**Bacillus subtilis Protein Veg (veg)**

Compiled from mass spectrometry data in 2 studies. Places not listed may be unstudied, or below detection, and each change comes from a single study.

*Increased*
- 20 h vs 8 h of biofilm growth [pellicle biofilm of Bacillus subtilis NCIB 3610]: 4.9× (n=3)
- 32 h vs 8 h of biofilm growth [pellicle biofilm of Bacillus subtilis NCIB 3610]: 13× (n=3)

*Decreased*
- 30 min at 54 °C vs before heat shock, ymcA deletion [Bacillus subtilis cultures grown in LB medium at 37 °C]: 6.2× (n=3)